## Mus musculus Supv3l1 (ATP-dependent RNA helicase SUPV3L1, mitochondrial)

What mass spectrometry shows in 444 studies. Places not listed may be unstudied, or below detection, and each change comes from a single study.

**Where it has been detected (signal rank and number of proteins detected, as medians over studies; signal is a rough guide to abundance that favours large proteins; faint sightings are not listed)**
  cardiomyocytes [rank 620 of 3900 (2 studies, 610 to 630)]
  colon epithelium (Mus musculus with Citrobacter rodentium) [rank 1200 of 6300 (1 study)]
  Hepa 1-6 cells [rank 1400 of 7800 (1 study)]
  circle of Willis [rank 990 of 4000 (1 study)]
  heart left ventricle [rank 1100 of 4200 (5 studies, 640 to 1600)]
  hepatoma cells [rank 1600 of 8600 (1 study)]
  2-cell embryo [rank 830 of 2200 (1 study)]
  ML-1 cells [rank 1500 of 7000 (1 study)]
  colon epithelial cells [rank 1200 of 4700 (5 studies, 760 to 3000)]
  1-cell embryo [rank 900 of 2500 (1 study)]
  B16-F10 cells [rank 1600 of 7400 (1 study)]
  NSC-34 cells [rank 1500 of 6300 (1 study)]
  left ventricle [rank 1300 of 4800 (5 studies, 1200 to 1500)]
  kidney tubules [rank 1600 of 6100 (2 studies, 1500 to 1700)]
  MH22a cells [rank 1600 of 6300 (1 study)]
  diaphragm [rank 1600 of 6100 (1 study)]
  intestinal epithelial cells [rank 1800 of 7300 (1 study)]
  right ventricle [rank 1500 of 4900 (3 studies, 1400 to 1500)]
  small intestine epithelium [rank 1500 of 4900 (1 study)]
  heart [rank 1400 of 4100 (27 studies, middle half 960 to 1700)]
  spermatocytes [rank 1800 of 7000 (1 study)]
  round spermatids [rank 1900 of 7000 (1 study)]
  Th17 cells [rank 1700 of 6000 (1 study)]
  intestinal organoids [rank 1600 of 5300 (2 studies, 1400 to 1900)]
  left atrium [rank 1600 of 5300 (2 studies, 1500 to 1800)]
  Neuro-2a cells [rank 1900 of 6900 (3 studies, 1500 to 2200)]
  soleus muscle [rank 1600 of 4900 (4 studies, 1100 to 1900)]
  hepatocytes [rank 1900 of 6600 (3 studies, 1000 to 1900)]
  MII oocytes [rank 1700 of 5200 (3 studies, 780 to 2800)]
  8-cell embryo [rank 1500 of 3900 (2 studies, 720 to 2200)]
  spinal cord stem cell cultures [rank 1700 of 4900 (1 study)]
  right atrium [rank 1800 of 5500 (2 studies, 1600 to 2000)]
  activated B cells [rank 2100 of 7800 (2 studies, 2100 to 2200)]
  pluripotent stem cells [rank 2000 of 7000 (1 study)]
  brown adipose tissue [rank 1700 of 4500 (10 studies, middle half 1300 to 1900)]
  N9 microglia [rank 2000 of 6300 (1 study)]
  T cells [rank 1900 of 6100 (3 studies, 1800 to 4300)]
  bone marrow monocytes [rank 1600 of 4100 (1 study)]
  late 2-cell embryo [rank 1800 of 5200 (2 studies, 1300 to 2400)]
  lymph node T cells [rank 2100 of 7000 (1 study)]
  spinal cord neural stem cells [rank 1900 of 5400 (1 study)]
  B cells [rank 2000 of 6000 (3 studies, 2000 to 3100)]
  cultured hippocampal neurons [rank 1800 of 4400 (1 study)]
  spleen B cells [rank 2000 of 5900 (2 studies, 1700 to 2400)]
  4-cell embryo [rank 1600 of 3600 (2 studies, 830 to 2400)]
  IMG microglial cells [rank 2400 of 7700 (2 studies, 2100 to 2700)]
  LLC cells [rank 2000 of 5500 (1 study)]
  stomach [rank 2400 of 7700 (3 studies, 1700 to 4800)]
  adipose tissue [rank 2200 of 6500 (1 study)]
  gastric epithelial cells [rank 1800 of 4400 (1 study)]
  embryo [rank 2000 of 5400 (2 studies, 1600 to 2500)]
  gastruloids [rank 2000 of 5000 (1 study)]
  spermatogonia [rank 2200 of 5900 (2 studies)]
  late 1-cell embryo [rank 2100 of 5200 (2 studies, 1600 to 2600)]
  embryonic stem cells [rank 2000 of 5000 (24 studies, middle half 1800 to 2600)]
  CGR8 cells [rank 2300 of 6000 (1 study)]
  quadriceps muscle [rank 1900 of 4200 (2 studies, 1800 to 2000)]
  retinal progenitor cells [rank 2000 of 4700 (1 study)]
  astrocytes [rank 2400 of 6800 (2 studies, 2000 to 2800)]
  blood progenitor cells [rank 2700 of 8300 (1 study)]
  activated CD4+ T cells [rank 2000 of 4600 (2 studies, 1800 to 2300)]
  pancreatic islets [rank 2500 of 7200 (4 studies, 1900 to 2900)]
  podocytes [rank 2600 of 7400 (1 study)]
  LM3 cells [rank 2300 of 5800 (1 study)]
  cortical astrocytes [rank 2400 of 6500 (1 study)]
  KPK cells [rank 1900 of 3700 (1 study)]
  colon [rank 2800 of 8200 (4 studies, 940 to 5000)]
  kidney [rank 2400 of 5700 (21 studies, middle half 2100 to 3000)]
  nucleus accumbens [rank 2300 of 5400 (1 study)]
  immortalized bone marrow-derived macrophages [rank 2500 of 6300 (1 study)]
  hypothalamus [rank 2600 of 6700 (4 studies, 1600 to 4000)]
  thalamus [rank 3000 of 8800 (1 study)]
  muscle satellite cells [rank 1700 of 2700 (1 study)]
  gonadal white adipocytes [rank 2800 of 7600 (1 study)]
  tibialis anterior muscle [rank 1800 of 3000 (1 study)]
  KP-1 cells [rank 2000 of 3600 (1 study)]
  immortalized macrophages [rank 2300 of 4900 (1 study)]
  oocytes [rank 2000 of 3900 (3 studies, 1900 to 2600)]
  subcutaneous adipose tissue [rank 3100 of 8700 (1 study)]
  naive CD4+ T cells [rank 2100 of 4200 (2 studies, 1700 to 2600)]
  midbrain [rank 2400 of 5100 (1 study)]
  forebrain [rank 2900 of 7600 (1 study)]
  neural stem cells [rank 2700 of 6500 (2 studies, 2500 to 2800)]
  CD8+ T cells [rank 2700 of 6800 (10 studies, middle half 2200 to 3400)]
  NCU10K cells [rank 2000 of 3600 (1 study)]
  glomerulus [rank 2200 of 4200 (3 studies, 2100 to 3900)]
  gonadal adipose tissue [rank 2700 of 6400 (1 study)]
  skeletal muscle [rank 2300 of 4600 (5 studies, 1800 to 4200)]
  testis [rank 2700 of 6600 (6 studies, 2100 to 5300)]
  fibroblasts [rank 2700 of 6400 (2 studies, 2300 to 3100)]
  hematopoietic progenitor cells [rank 2700 of 6600 (1 study)]
  cortex [rank 2500 of 5400 (2 studies, 2100 to 2800)]
  primary myoblasts [rank 2400 of 5000 (2 studies, 2100 to 2700)]
  jejunum [rank 3000 of 7600 (2 studies, 2700 to 3300)]
  glomeruli [rank 3400 of 9700 (1 study)]
  liver [rank 2500 of 5400 (61 studies, middle half 2200 to 2800)]
  bEnd.3 cells [rank 2500 of 5300 (2 studies, 2100 to 2900)]
  heart infarct border zone [rank 1800 of 2900 (1 study)]
  cardiac outflow tract [rank 2700 of 6200 (1 study)]
  brain [rank 2600 of 6000 (24 studies, middle half 2300 to 3100)]
  reprogrammed hepatocytes [rank 2100 of 3800 (1 study)]
  head [rank 2600 of 5800 (1 study)]
  neural retina [rank 2700 of 6200 (2 studies, 2100 to 3300)]
  hippocampal neurons [rank 3000 of 7300 (2 studies, 2700 to 3200)]
  blastocyst [rank 2300 of 4400 (3 studies, 1400 to 3000)]
  aorta [rank 2300 of 4200 (2 studies, 2100 to 2400)]
  naive CD8+ T cells [rank 2400 of 4700 (2 studies, 2300 to 2500)]
  visceral adipose tissue [rank 3300 of 8700 (1 study)]
  large intestine [rank 3000 of 7300 (1 study)]
  somites [rank 3100 of 7500 (1 study)]
  small intestine [rank 2800 of 6000 (2 studies, 2400 to 3100)]
  retina [rank 2700 of 5400 (6 studies, 780 to 3100)]
  embryonic fibroblasts [rank 3000 of 6700 (15 studies, middle half 2700 to 3300)]
  full-grown oocytes [rank 2100 of 3400 (1 study)]
  cerebral cortex [rank 3000 of 6800 (7 studies, 1700 to 4600)]
  BV-2 cells [rank 2900 of 6200 (3 studies, 2700 to 3000)]
  spleen [rank 3000 of 6600 (11 studies, middle half 2500 to 3600)]
  muscle [rank 2200 of 3500 (1 study)]
  cortical neurons [rank 2900 of 6000 (5 studies, 2100 to 4600)]
  proximal colon [rank 2900 of 5900 (1 study)]
  natural killer cells [rank 2500 of 4600 (2 studies, 2400 to 2600)]
  ileum [rank 2900 of 6100 (1 study)]
  cytotoxic T cells [rank 3000 of 6600 (5 studies, 2900 to 3400)]
  primary neurons [rank 3600 of 9200 (1 study)]
  striatum [rank 2800 of 5700 (7 studies, 2200 to 4000)]
  anterior presomitic mesoderm [rank 3300 of 7500 (1 study)]
  primary hepatocytes [rank 2700 of 4900 (2 studies)]
  cerebellum [rank 3100 of 6700 (4 studies, 2500 to 3700)]
  cortico-hippocampal neurons [rank 2400 of 4000 (1 study)]
  ovary [rank 3200 of 6900 (2 studies, 3000 to 3400)]
  hippocampus [rank 2800 of 5300 (23 studies, middle half 2400 to 3000)]
  brain endothelial cells [rank 3100 of 6400 (2 studies, 2700 to 3500)]
  muscle-tendon junction [rank 2300 of 3400 (1 study)]
  prefrontal cortex [rank 2900 of 5600 (4 studies, 2200 to 3700)]
  Th2 cells [rank 3300 of 7200 (2 studies, 3100 to 3500)]
  subcutaneous white adipose tissue [rank 3300 of 7100 (2 studies, 2900 to 3700)]
  distal colon [rank 3000 of 6000 (1 study)]
  RAW264.7 cells [rank 2900 of 5300 (3 studies, 2800 to 3100)]
  MutuDC cells [rank 3200 of 6400 (1 study)]
  microglia [rank 3400 of 7400 (1 study)]
  lung tumor [rank 3000 of 5500 (1 study)]
  thymus [rank 3500 of 7800 (3 studies, 1900 to 4500)]
  preCFU-E bone marrow progenitors [rank 2700 of 4400 (1 study)]
  spinal cord macrophages [rank 3700 of 8400 (1 study)]
  bone marrow inflammatory monocytes [rank 3300 of 6700 (1 study)]
  posterior presomitic mesoderm [rank 3500 of 7400 (1 study)]
  C2C12 cells [rank 3200 of 6100 (2 studies, 2900 to 3500)]
  NIH-3T3 cells [rank 3300 of 6200 (4 studies, 2900 to 3500)]
  dentate gyrus [rank 2900 of 4700 (1 study)]
  embryonic cerebral cortex [rank 3300 of 6200 (2 studies, 3000 to 3600)]
  cortical neurons (Mus musculus with West Nile virus) [rank 2900 of 4800 (1 study)]
  MEF cells [rank 3000 of 5100 (1 study)]
  tenocytes [rank 3300 of 6200 (1 study)]
  thoracic aorta [rank 3800 of 7900 (1 study)]
  B16 cells [rank 3200 of 5600 (1 study)]
  dorsal root ganglion [rank 3800 of 7900 (3 studies, 3100 to 4500)]
  MIN6 cells [rank 3900 of 8300 (1 study)]
  lineage-negative bone marrow cells [rank 2700 of 4000 (1 study)]
  liver-recruited macrophages [rank 2900 of 4600 (1 study)]
  muscle stem cells [rank 3300 of 5900 (2 studies, 3200 to 3300)]
  bone marrow [rank 3700 of 7600 (2 studies, 2600 to 4900)]
  mIMCD-3 cells [rank 3100 of 5100 (2 studies, 2500 to 3700)]
  preosteoclasts [rank 3200 of 5600 (1 study)]
  CD4+ T cells [rank 3600 of 7100 (5 studies, 1600 to 3900)]
  activated splenocytes [rank 3100 of 5000 (1 study)]
  cancer-associated fibroblasts [rank 3200 of 5500 (1 study)]
  embryo head [rank 3800 of 7400 (1 study)]
  lung fibroblasts [rank 3700 of 7100 (1 study)]
  cortical cultures [rank 2900 of 4200 (1 study)]
  E0771 cells [rank 3400 of 6000 (1 study)]
  γδT17 cells [rank 3500 of 6100 (1 study)]
  BMA3.1A7 cells [rank 3300 of 5500 (1 study)]
  epididymal white adipose tissue [rank 3500 of 6200 (3 studies, 3000 to 3700)]
  marginal zone B cells [rank 3100 of 4900 (1 study)]
  splenic marginal zone B cells [rank 3100 of 4900 (1 study)]
  kidney glomerulus [rank 4300 of 8800 (1 study)]
  small cell lung cancer cells [rank 3500 of 5700 (1 study)]
  AML cells [rank 3400 of 5600 (1 study)]
  splenic red pulp macrophages [rank 3700 of 6400 (1 study)]
  pancreatic cancer cells [rank 3900 of 7100 (1 study)]
  peritoneal macrophages [rank 3800 of 6800 (1 study)]
  bone marrow-derived macrophages [rank 3700 of 6400 (4 studies, 1000 to 4400)]
  lung [rank 3900 of 7000 (9 studies, middle half 3300 to 4500)]
  mini-oocytes [rank 3600 of 6000 (1 study)]
  Ba/F3 cells [rank 3400 of 5300 (2 studies, 3400 to 3500)]
  pericytes [rank 3400 of 5000 (1 study)]
  intestine [rank 4200 of 7800 (2 studies, 4000 to 4500)]
  iKras PDAC cells [rank 3400 of 5100 (1 study)]
  calvarial osteoblasts [rank 3300 of 4800 (1 study)]
  J774A.1 cells [rank 3800 of 5900 (1 study)]
  paw skin [rank 4100 of 6900 (2 studies)]
  pancreas [rank 4700 of 7400 (2 studies, 4500 to 4900)]
  liver sinusoidal endothelial cells [rank 4500 of 6500 (1 study)]
  cultured microglia [rank 4900 of 7000 (1 study)]

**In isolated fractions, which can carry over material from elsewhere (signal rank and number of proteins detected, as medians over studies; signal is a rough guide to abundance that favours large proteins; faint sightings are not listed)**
  heart, mitochondria [rank 300 of 3000 (1 study)]
  brown adipose tissue, mitochondria [rank 460 of 4300 (1 study)]
  heart left ventricle, soluble fraction [rank 850 of 3800 (1 study)]
  heart, membranes [rank 1200 of 4900 (1 study)]
  embryonic stem cells, nucleus [rank 1500 of 6700 (1 study)]
  embryonic stem cells, nuclear extract [rank 1100 of 3800 (1 study)]
  cerebral cortex, synaptoneurosomes [rank 1800 of 8600 (1 study)]
  bone marrow, membranes [rank 2000 of 8500 (1 study)]
  liver, cytoplasm [rank 1900 of 6600 (1 study)]

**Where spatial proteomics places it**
  mitochondrion [cortical neurons, primary neurons, liver, E14TG2a cells, RAW264.7 cells]

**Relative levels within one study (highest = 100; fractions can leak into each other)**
  right ventricle 100, left ventricle 97, left atrium 61, right atrium 49
  kidney 100, spleen 60, thymus 50
  BV-2 cells 100, cultured microglia 19, microglia 17
  dorsal spinal cord 100, paw skin 48, dorsal root ganglion 43, sciatic nerve 28
  fractions of neural stem cells: nucleus 100, whole 43, cytosol 28
  fractions of 4T1 cells: motile vesicles 100, blebbisomes 51, small extracellular vesicles 13, 2800 g pellet 7, down to large extracellular vesicles 4

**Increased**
  blastocyst vs full-grown oocyte, in blastocysts from C57BL/6J female x PWK/PhJ male mice, cultured in vitro from 8-cell embryos vs full-grown oocytes of C57BL/6J female mice: 4.1x (n=2)
  FOXO inhibitor vs none, both under mTOR inhibitor for 5 days, in single pre-implantation mouse embryos: 1.6x (n=4)
  FOXO inhibitor vs none, both with L-carnitine under mTOR inhibitor for 5 days, in single pre-implantation mouse embryos: 1.6x (n=5)
  4 weeks vs 1 week of age, in brain of C57BL/6J mice: 1.6x (n=9)
  CD3/CD28 activation for 24 h vs non-stimulated, empty vector, in primary CD4+ T cells from mice transduced with an empty vector: 1.6x (n=4)
  CD3/CD28 activation for 48 h vs non-stimulated, empty vector, in primary CD4+ T cells from mice transduced with an empty vector: 1.8x (n=4)
  Beng50 vs untreated, wild-type cells, in cultured mouse cells with wild-type ZNG1: 2x (n=4)
  CYLD-deficient vs wild-type, day 4 of reprogramming, in mouse embryonic fibroblasts and early iPSC colonies during reprogramming with Yamanaka factors: 1.5x (n=3)
  CHIR99021 only (PD0325901 withdrawn) for 3 days vs 2iL, in mouse E14Tg2a embryonic stem cells: 1.7x (n=3)
  COX10 knockout vs wild type, in gastrocnemius muscle of adult male mice: 2x (n=3)
  4 weeks vs 1 week of age, in kidney of C57BL/6J mice: 1.9x (n=10)
  liver-specific Lonp1 knockout vs wild type, in liver of mice: 2x (n=3)
  24 h 2D culture of primary hepatocytes vs whole liver, in primary hepatocytes isolated from liver of adult male C57BL/6NTac mice and 2D-cultured vs liver of adult male C57BL/6NTac mice: quantified only in Cultured 24 h (n=8)
  zygotene vs leptotene spermatocytes, in sorted male germ cells from mouse testis: 1.9x (n=3)
  cold (5 °C) vs thermoneutral (30 °C), 3 weeks, in subcutaneous white adipose tissue of male C57BL/6J mice: 2x (n=5)

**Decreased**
  Igf2 GGCT motif deletion vs wild type, in C2C12 mouse myoblast cell lysates: 1.7x
  Usp30 knockout vs wild type, IL-2 maintained, in in vitro activated cytotoxic T lymphocytes from mouse, maintained in IL-2: 3x (n=4)
  Usp30 knockout vs wild type, both restimulated with anti-CD3 for 4.5 h, in in vitro activated cytotoxic T lymphocytes from mouse, maintained in IL-2: 2.8x (n=4)
  Usp30 knockout vs wild type, both restimulated with anti-CD3 for 4.5 h plus cycloheximide, in in vitro activated cytotoxic T lymphocytes from mouse, maintained in IL-2: 3.9x (n=4)
  medium from Atg7 knockout adipocytes vs medium from wild type adipocytes, both on high-fat diet, in medium conditioned for 24 h by gonadal white adipose tissue adipocytes from high-fat-diet-fed mice: 1.7x (n=4)
  heterozygous Chchd10 mutant knock-in vs wild type, in heart tissue of mice: 1.5x (n=4)
  Rbm20-R636Q homozygous (DCM) vs wild type, both given PBS, in hearts of mice: 1.3x (n=4)
  Rbm20 P635L knock-in vs wild type, in NP-40 soluble fraction of left ventricles of 14-17 week old mice: 1.4x (n=6)
  postnatal day 5 vs day 2, in oocytes isolated from mouse ovaries: 1.8x (n=6)
  Pkp2 conditional knockout vs control, in right ventricle of mice: 1.5x (n=5)
  round spermatids vs late diplotene spermatocytes, in sorted male germ cells from mouse testis: 1.6x (n=3)

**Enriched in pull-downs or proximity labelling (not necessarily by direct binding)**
  Twinkle-APEX2 vs empty vector, in APEX2 proximity-labelling streptavidin pull-downs from mouse C2C12 myoblasts: quantified only in Twinkle-APEX2 (n=3)
  10 µM sterculic acid vs vehicle, no LPS, in streptavidin pull-downs of biotin-tetrazine clicked proteins from mouse DC2.4 dendritic cells: 2.1x (n=3)
  10 µM sterculic acid vs vehicle, both after 100 ng/mL LPS for 24 h, in streptavidin pull-downs of biotin-tetrazine clicked proteins from mouse DC2.4 dendritic cells: 2.6x (n=3)
  TRF2 ChIP vs IgG ChIP, in ChIP pull-downs of crosslinked chromatin from mouse R1E embryonic stem cells: 3.8x (n=4)
  BMAL1 pull-down vs IgG control, with benzonase, in benzonase-treated chromatin immunoprecipitates from formaldehyde-crosslinked liver of C57BL/6N mice: 2.6x (n=4)
  PROX1 pull-down vs control IgG, in anti-PROX1 and control IgG chromatin pull-downs from crosslinked nuclear extracts of liver of adult C57BL/6N mice: quantified only in PROX1 (n=4)
  wild-type SFPQ pull-down vs empty vector, in co-immunoprecipitations from mouse N2A cells expressing HA-tagged human SFPQ variants or empty vector: 2.4x (n=4)
  NLS-truncated SFPQ pull-down vs empty vector, in co-immunoprecipitations from mouse N2A cells expressing HA-tagged human SFPQ variants or empty vector: 2.2x (n=4)

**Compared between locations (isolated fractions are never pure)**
  MoVes vs small EVs, in extracellular vesicles from mouse 4T1 breast cancer cells: 8.5x higher (n=3)
  MoVes vs large EVs, in extracellular vesicles from mouse 4T1 breast cancer cells: 23x higher (n=3)
  dorsal spinal cord vs dorsal root ganglia, in Mus musculus: 2.3x higher (n=6)
  kidney vs brain, in Mus musculus: 1.4x higher (n=2)
  lung vs liver, ZT7, in Mus musculus nuclear extract: 2.2x lower (n=3)
  nucleus vs whole cell input, in mouse neural stem cells: 2.4x higher (n=4)
  nucleus vs cytosol, in mouse neural stem cells: 3.5x higher (n=4)
  right atrium vs right ventricle, in heart tissue of mice: 1.8x lower (n=3)

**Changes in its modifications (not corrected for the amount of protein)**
  S725 phosphorylation (Q80YD1): ruxolitinib and EPO vs EPO alone, wild-type JAK2, in mouse Ba/F3 pro-B cells expressing JAK2: 2x lower (n=4)
  S725 phosphorylation (Q80YD1): Ybx1 shRNA knockdown vs non-targeting shRNA, in mouse Ba/F3 pro-B cells expressing JAK2 V617F: 1.6x lower (n=4)
  S725 phosphorylation (Q80YD1): 72 h of epiblast-like cell induction vs untreated, in mouse embryonic stem cells (E14TG2a) differentiated towards epiblast-like cells: 2.3x higher (n=4)